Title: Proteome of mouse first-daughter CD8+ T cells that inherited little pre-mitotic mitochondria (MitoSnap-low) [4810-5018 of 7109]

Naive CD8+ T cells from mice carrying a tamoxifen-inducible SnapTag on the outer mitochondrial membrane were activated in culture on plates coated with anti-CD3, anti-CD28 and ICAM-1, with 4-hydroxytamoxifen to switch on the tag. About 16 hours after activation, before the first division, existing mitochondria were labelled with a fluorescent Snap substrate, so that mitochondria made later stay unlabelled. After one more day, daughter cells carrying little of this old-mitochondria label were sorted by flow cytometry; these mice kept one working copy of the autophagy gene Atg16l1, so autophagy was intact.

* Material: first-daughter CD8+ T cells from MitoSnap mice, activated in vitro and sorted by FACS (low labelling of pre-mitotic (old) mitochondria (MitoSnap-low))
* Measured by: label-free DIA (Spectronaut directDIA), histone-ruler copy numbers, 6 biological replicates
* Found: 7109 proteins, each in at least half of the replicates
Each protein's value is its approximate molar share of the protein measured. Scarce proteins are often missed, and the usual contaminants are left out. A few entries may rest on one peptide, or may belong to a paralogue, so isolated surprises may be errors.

rank,symbol,protein,share (ppm),found in
4810,Cwf19l2,CWF19-like protein 2,3.4,6/6
4811,Mettl6,tRNA N(3)-cytidine methyltransferase METTL6,3.4,6/6
4812,Dennd4c,DENN domain-containing protein 4C,3.4,6/6
4813,Eri3,ERI1 exoribonuclease 3,3.4,6/6
4814,Cd160,CD160 antigen,3.4,6/6
4815,Igf2,Insulin-like growth factor 2,3.4,6/6
4816,Eci2,Enoyl-CoA delta isomerase 2,3.4,6/6
4817,Gfod1,Glucose-fructose oxidoreductase domain-containing protein 1,3.4,6/6
4818,Rpap2,Putative RNA polymerase II subunit B1 CTD phosphatase Rpap2,3.4,6/6
4819,Wdr83,WD repeat domain-containing protein 83,3.4,6/6
4820,Ppp4r1,Serine/threonine-protein phosphatase 4 regulatory subunit 1,3.4,6/6
4821,Q91V76,Ester hydrolase C11orf54 homolog,3.4,6/6
4822,Ccdc136,Coiled-coil domain-containing protein 136,3.4,6/6
4823,Ccdc174,Coiled-coil domain-containing protein 174,3.4,6/6
4824,Mccc2,"Methylcrotonoyl-CoA carboxylase beta chain, mitochondrial",3.4,6/6
4825,mt-Nd3,NADH-ubiquinone oxidoreductase chain 3,3.4,6/6
4826,Mon2,Protein MON2 homolog,3.4,6/6
4827,Col1a2,Collagen alpha-2(I) chain,3.4,5/6
4828,Tstd2,Thiosulfate sulfurtransferase/rhodanese-like domain-containing protein 2,3.4,5/6
4829,Plekhh1,Pleckstrin homology domain-containing family H member 1,3.3,6/6
4830,Znf771,Zinc finger protein 771,3.3,6/6
4831,Sbf1,Myotubularin-related protein 5,3.3,6/6
4832,Mmab,Corrinoid adenosyltransferase MMAB,3.3,5/6
4833,Sesn2,Sestrin-2,3.3,6/6
4834,Vnn1,Pantetheinase,3.3,5/6
4835,Cpped1,Serine/threonine-protein phosphatase CPPED1,3.3,6/6
4836,Pde3b,"cGMP-inhibited 3',5'-cyclic phosphodiesterase 3B",3.3,6/6
4837,Cd200,OX-2 membrane glycoprotein,3.3,5/6
4838,Pdzd11,PDZ domain-containing protein 11,3.3,6/6
4839,Lrba,Lipopolysaccharide-responsive and beige-like anchor protein,3.3,6/6
4840,Mmut,"Methylmalonyl-CoA mutase, mitochondrial",3.3,6/6
4841,Rgs3,Regulator of G-protein signaling 3,3.3,6/6
4842,Mccc1,"Methylcrotonoyl-CoA carboxylase subunit alpha, mitochondrial",3.3,6/6
4843,Atp11c,Phospholipid-transporting ATPase 11C,3.3,6/6
4844,Pcgf6,Polycomb group RING finger protein 6,3.3,6/6
4845,Cmpk2,"UMP-CMP kinase 2, mitochondrial",3.3,6/6
4846,Trim30a,Tripartite motif-containing protein 30A,3.3,6/6
4847,Fbxo38,F-box only protein 38,3.3,6/6
4848,Chd2,Chromodomain-helicase-DNA-binding protein 2,3.3,6/6
4849,Polr3g,DNA-directed RNA polymerase III subunit RPC7,3.3,6/6
4850,Nr3c1,Glucocorticoid receptor,3.3,6/6
4851,Cbx8,Chromobox protein homolog 8,3.3,6/6
4852,Tmod2,Tropomodulin-2,3.3,6/6
4853,Tmx4,Thioredoxin-related transmembrane protein 4,3.3,6/6
4854,Znhit2,Zinc finger HIT domain-containing protein 2,3.3,6/6
4855,Ubac1,Ubiquitin-associated domain-containing protein 1,3.3,6/6
4856,F10,Coagulation factor X,3.3,4/6
4857,Cradd,Death domain-containing protein CRADD,3.3,6/6
4858,Med6,Mediator of RNA polymerase II transcription subunit 6,3.3,6/6
4859,Trappc6a,Trafficking protein particle complex subunit 6A,3.3,6/6
4860,Bag4,BAG family molecular chaperone regulator 4,3.3,6/6
4861,Akap8l,A-kinase anchor protein 8-like,3.3,6/6
4862,Sbno2,Protein strawberry notch homolog 2,3.3,6/6
4863,Itgb3,Integrin beta-3,3.3,6/6
4864,Ankrd28,Serine/threonine-protein phosphatase 6 regulatory ankyrin repeat subunit A,3.3,6/6
4865,Neu1,Sialidase-1,3.3,6/6
4866,Bckdha,"2-oxoisovalerate dehydrogenase subunit alpha, mitochondrial",3.3,6/6
4867,Tor1aip2,"Torsin-1A-interacting protein 2, isoform IFRG15",3.2,6/6
4868,Acox1,Peroxisomal acyl-coenzyme A oxidase 1,3.2,6/6
4869,Cpt1a,"Carnitine O-palmitoyltransferase 1, liver isoform",3.2,6/6
4870,Zc3h12a,Endoribonuclease ZC3H12A,3.2,6/6
4871,Kcnn4,Intermediate conductance calcium-activated potassium channel protein 4,3.2,6/6
4872,Vmp1,Vacuole membrane protein 1,3.2,6/6
4873,Kif3b,Kinesin-like protein KIF3B,3.2,6/6
4874,Donson,Protein downstream neighbor of Son,3.2,6/6
4875,Nsun4,5-cytosine rRNA methyltransferase NSUN4,3.2,6/6
4876,Pcm1,Pericentriolar material 1 protein,3.2,6/6
4877,Hira,Protein HIRA,3.2,6/6
4878,Cfap418,Cilia- and flagella-associated protein 418,3.2,6/6
4879,Mif4gd,MIF4G domain-containing protein,3.2,6/6
4880,Desi2,Deubiquitinase DESI2,3.2,6/6
4881,Mrpl35,Large ribosomal subunit protein bL35m,3.2,5/6
4882,Npc1,NPC intracellular cholesterol transporter 1,3.2,6/6
4883,Zc3h13,Zinc finger CCCH domain-containing protein 13,3.2,6/6
4884,Haus8,HAUS augmin-like complex subunit 8,3.2,6/6
4885,Cdk19,Cyclin-dependent kinase 19,3.2,6/6
4886,Acd,Adrenocortical dysplasia protein,3.2,6/6
4887,Ercc1,DNA excision repair protein ERCC-1,3.2,6/6
4888,Vps41,Vacuolar protein sorting-associated protein 41 homolog,3.2,6/6
4889,Sytl1,Synaptotagmin-like protein 1,3.2,6/6
4890,Bod1l,Biorientation of chromosomes in cell division protein 1-like 1,3.2,6/6
4891,Atp6v0a2,V-type proton ATPase 116 kDa subunit a 2,3.2,6/6
4892,Cuedc2,CUE domain-containing protein 2,3.2,6/6
4893,Klrk1,NKG2-D type II integral membrane protein,3.2,5/6
4894,Ark2n,Protein ARK2N,3.2,6/6
4895,Numb,Protein numb homolog,3.2,6/6
4896,Aptx,Aprataxin,3.2,6/6
4897,Rbis,Ribosomal biogenesis factor,3.2,6/6
4898,Adat1,tRNA-specific adenosine deaminase 1,3.2,6/6
4899,Khnyn,Protein KHNYN,3.2,6/6
4900,Atf1,Cyclic AMP-dependent transcription factor ATF-1,3.2,6/6
4901,Dcun1d2,DCN1-like protein 2,3.2,4/6
4902,Bet1,BET1 homolog,3.1,6/6
4903,Nedd9,Enhancer of filamentation 1,3.1,6/6
4904,Itprip,"Inositol 1,4,5-trisphosphate receptor-interacting protein",3.1,6/6
4905,Polr3h,DNA-directed RNA polymerase III subunit RPC8,3.1,6/6
4906,Cdca7,Cell division cycle-associated protein 7,3.1,6/6
4907,Zfp646,Zinc finger protein 646,3.1,6/6
4908,C1galt1,Glycoprotein-N-acetylgalactosamine 3-beta-galactosyltransferase 1,3.1,6/6
4909,Atm,Serine-protein kinase ATM,3.1,6/6
4910,Akirin2,Akirin-2,3.1,6/6
4911,Kif18b,Kinesin-like protein KIF18B,3.1,6/6
4912,Nagpa,N-acetylglucosamine-1-phosphodiester alpha-N-acetylglucosaminidase,3.1,6/6
4913,Galnt12,Polypeptide N-acetylgalactosaminyltransferase 12,3.1,6/6
4914,Ankrd52,Serine/threonine-protein phosphatase 6 regulatory ankyrin repeat subunit C,3.1,6/6
4915,Dgkz,Diacylglycerol kinase zeta,3.1,6/6
4916,Tmed3,Transmembrane emp24 domain-containing protein 3,3.1,6/6
4917,Ing5,Inhibitor of growth protein 5,3.1,6/6
4918,Atad5,ATPase family AAA domain-containing protein 5,3.1,6/6
4919,Nrbf2,Nuclear receptor-binding factor 2,3.1,5/6
4920,Lpcat4,Lysophospholipid acyltransferase LPCAT4,3.1,6/6
4921,Nqo2,Ribosyldihydronicotinamide dehydrogenase [quinone],3.1,6/6
4922,Tpm2,Tropomyosin beta chain,3.1,6/6
4923,Ppp2r2d,Serine/threonine-protein phosphatase 2A 55 kDa regulatory subunit B delta isoform,3.1,6/6
4924,Erc1,ELKS/Rab6-interacting/CAST family member 1,3.1,6/6
4925,Angel2,Protein angel homolog 2,3.1,6/6
4926,Erlin1,Erlin-1,3.1,6/6
4927,Rangrf,Ran guanine nucleotide release factor,3.1,6/6
4928,Ap1s3,AP-1 complex subunit sigma-3,3.1,6/6
4929,Hgfac,Hepatocyte growth factor activator serine protease,3.1,5/6
4930,Gpr89,Golgi pH regulator,3.1,6/6
4931,Ankmy2,Ankyrin repeat and MYND domain-containing protein 2,3.1,6/6
4932,Uvrag,UV radiation resistance-associated protein,3.1,6/6
4933,Cenpt,Centromere protein T,3.1,6/6
4934,Alg3,"Dol-P-Man:Man(5)GlcNAc(2)-PP-Dol alpha-1,3-mannosyltransferase",3.1,6/6
4935,Esco2,N-acetyltransferase ESCO2,3.1,6/6
4936,Polr3d,DNA-directed RNA polymerase III subunit RPC4,3,6/6
4937,H2-Ab1,"H-2 class II histocompatibility antigen, A beta chain",3,6/6
4938,Osbpl9,Oxysterol-binding protein-related protein 9,3,6/6
4939,Cnep1r1,Nuclear envelope phosphatase-regulatory subunit 1,3,6/6
4940,C1qtnf3,Complement C1q tumor necrosis factor-related protein 3,3,4/6
4941,Ube2f,NEDD8-conjugating enzyme UBE2F,3,6/6
4942,R3hdm4,R3H domain-containing protein 4,3,6/6
4943,Tada3,Transcriptional adapter 3,3,6/6
4944,Mthfs,5-formyltetrahydrofolate cyclo-ligase,3,6/6
4945,Nfx1,Transcriptional repressor NF-X1,3,6/6
4946,Ero1b,ERO1-like protein beta,3,6/6
4947,Dock9,Dedicator of cytokinesis protein 9,3,6/6
4948,Smad4,Mothers against decapentaplegic homolog 4,3,6/6
4949,Gimap6,GTPase IMAP family member 6,3,6/6
4950,Atg2b,Autophagy-related protein 2 homolog B,3,6/6
4951,Ifit1,Antiviral innate immune response effector IFIT1,3,6/6
4952,Acsf3,"Malonate--CoA ligase ACSF3, mitochondrial",3,6/6
4953,Vps18,Vacuolar protein sorting-associated protein 18 homolog,3,6/6
4954,Zfand2b,AN1-type zinc finger protein 2B,3,6/6
4955,Fbxo28,F-box only protein 28,3,6/6
4956,Tnfrsf1b,Tumor necrosis factor receptor superfamily member 1B,3,6/6
4957,Tnip2,TNFAIP3-interacting protein 2,3,6/6
4958,Cdk12,Cyclin-dependent kinase 12,3,6/6
4959,Tgm2,Protein-glutamine gamma-glutamyltransferase 2,3,6/6
4960,Pank4,4'-phosphopantetheine phosphatase,3,6/6
4961,Arhgap19,Rho GTPase-activating protein 19,3,5/6
4962,Pon2,Serum paraoxonase/arylesterase 2,3,6/6
4963,Tmem126b,"Complex I assembly factor TMEM126B, mitochondrial",3,6/6
4964,Ercc4,DNA repair endonuclease XPF,3,6/6
4965,Mtmr3,"Phosphatidylinositol-3,5-bisphosphate 3-phosphatase MTMR3",3,6/6
4966,Mars2,"Methionine--tRNA ligase, mitochondrial",3,6/6
4967,Acsl1,Long-chain-fatty-acid--CoA ligase 1,3,6/6
4968,Ulk3,Serine/threonine-protein kinase ULK3,3,6/6
4969,Tspan14,Tetraspanin-14,3,6/6
4970,Srd5a3,Polyprenal reductase,3,6/6
4971,Trim34a,E3 ubiquitin-protein ligase TRIM34A,3,6/6
4972,Nfkbie,NF-kappa-B inhibitor epsilon,3,6/6
4973,Pask,PAS domain-containing serine/threonine-protein kinase,3,6/6
4974,Trim26,Tripartite motif-containing protein 26,3,6/6
4975,Mpg,DNA-3-methyladenine glycosylase,2.9,6/6
4976,Znf592,Zinc finger protein 592,2.9,6/6
4977,Fam3a,Protein FAM3A,2.9,6/6
4978,Fkbp11,Peptidyl-prolyl cis-trans isomerase FKBP11,2.9,6/6
4979,Phf14,PHD finger protein 14,2.9,6/6
4980,Casp7,Caspase-7,2.9,6/6
4981,Vav3,Guanine nucleotide exchange factor VAV3,2.9,6/6
4982,Myo18a,Unconventional myosin-XVIIIa,2.9,6/6
4983,Dop1a,Protein DOP1A,2.9,6/6
4984,Pdzd8,PDZ domain-containing protein 8,2.9,6/6
4985,Cdca3,Cell division cycle-associated protein 3,2.9,6/6
4986,Gch1,GTP cyclohydrolase 1,2.9,6/6
4987,Sgpp1,Sphingosine-1-phosphate phosphatase 1,2.9,6/6
4988,Glmp,Glycosylated lysosomal membrane protein,2.9,6/6
4989,Zyg11b,Protein zyg-11 homolog B,2.9,6/6
4990,Arid5a,AT-rich interactive domain-containing protein 5A,2.9,6/6
4991,Ppfia2,Liprin-alpha-2,2.9,6/6
4992,Bcor,BCL-6 corepressor,2.9,6/6
4993,Slc6a6,Sodium- and chloride-dependent taurine transporter,2.9,6/6
4994,Rbm4,RNA-binding protein 4,2.9,6/6
4995,Sap130,Histone deacetylase complex subunit SAP130,2.9,6/6
4996,Ankrd10,Ankyrin repeat domain-containing protein 10,2.9,6/6
4997,Morc2a,ATPase MORC2A,2.9,6/6
4998,Nedd4l,E3 ubiquitin-protein ligase NEDD4-like,2.9,6/6
4999,Med9,Mediator of RNA polymerase II transcription subunit 9,2.9,6/6
5000,Smg7,Nonsense-mediated mRNA decay factor SMG7,2.9,6/6
5001,Trabd,TraB domain-containing protein,2.9,6/6
5002,Tmem192,Transmembrane protein 192,2.9,6/6
5003,Il21r,Interleukin-21 receptor,2.9,6/6
5004,Tefm,"Transcription elongation factor, mitochondrial",2.9,6/6
5005,Coq3,"Ubiquinone biosynthesis O-methyltransferase, mitochondrial",2.9,6/6
5006,Klc4,Kinesin light chain 4,2.9,6/6
5007,Pars2,"Probable proline--tRNA ligase, mitochondrial",2.9,6/6
5008,Calcoco1,Calcium-binding and coiled-coil domain-containing protein 1,2.9,6/6
5009,Lipe,Hormone-sensitive lipase,2.9,6/6
5010,Xiap,E3 ubiquitin-protein ligase XIAP,2.9,5/6
5011,Dapp1,Dual adapter for phosphotyrosine and 3-phosphotyrosine and 3-phosphoinositide,2.9,6/6
5012,Castor1,Cytosolic arginine sensor for mTORC1 subunit 1,2.9,6/6
5013,Rab11fip1,Rab11 family-interacting protein 1,2.9,6/6
5014,Acp5,Tartrate-resistant acid phosphatase type 5,2.9,6/6
5015,Slc30a9,"Proton-coupled zinc antiporter SLC30A9, mitochondrial",2.9,6/6
5016,Irf1,Interferon regulatory factor 1,2.9,6/6
5017,Abhd6,Monoacylglycerol lipase ABHD6,2.9,6/6
5018,Grpel2,"GrpE protein homolog 2, mitochondrial",2.9,6/6